**Nanp, N-acylneuraminate-9-phosphatase in Rattus norvegicus**

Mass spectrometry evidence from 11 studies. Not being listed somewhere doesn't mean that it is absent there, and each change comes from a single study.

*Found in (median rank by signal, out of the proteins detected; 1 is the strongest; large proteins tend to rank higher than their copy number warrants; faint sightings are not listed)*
liver	rank 2800 of 5900 (2 studies, 2700 to 3000)
heart primordium	rank 3200 of 7200 (1 study)
frontal cortex	rank 3200 of 6700 (1 study)
cerebellar white matter	rank 2900 of 4900 (1 study)
lateral septum	rank 2600 of 3800 (1 study)
INS-1E cells	rank 4300 of 10000 (1 study)
cerebellum molecular layer	rank 3200 of 5100 (1 study)
primitive heart tube	rank 4000 of 7100 (1 study)
NR8383 cells	rank 4000 of 6000 (1 study)
hippocampus	rank 4900 of 8500 (2 studies, 4600 to 5200)

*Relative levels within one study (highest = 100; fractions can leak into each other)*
fractions of INS-1E cells: cytoplasm 100, whole 44

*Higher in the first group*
7-day myotubes vs undifferentiated myoblasts, in membrane-enriched fraction of rat L6 myoblast cell line differentiated into myotubes: 1.3x (n=3)

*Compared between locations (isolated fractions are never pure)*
cytoplasm vs total lysate, in Rattus norvegicus INS-1E cells: 1.8x higher (n=3)
membrane fraction vs total lysate, in Rattus norvegicus INS-1E cells: quantified only in total (n=3)
nucleus vs total lysate, in Rattus norvegicus INS-1E cells: quantified only in total (n=3)